# Tb927.5.2410, kinesin, putative, Trypanosoma brucei [Tb927.5.2410:mRNA-p1]

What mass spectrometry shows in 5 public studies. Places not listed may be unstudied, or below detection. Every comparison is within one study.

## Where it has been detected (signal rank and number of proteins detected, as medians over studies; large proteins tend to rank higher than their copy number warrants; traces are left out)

* bloodstream form: no. 770 of 3900 (1 study)
* cultured cells: no. 1500 of 3700 (4 studies, 480 to 2100)

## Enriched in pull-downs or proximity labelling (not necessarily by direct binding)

* CARP3-BirA* proximity labelling vs control [streptavidin pull-downs from Trypanosoma brucei bloodstream forms]: 3.6-fold (n=3)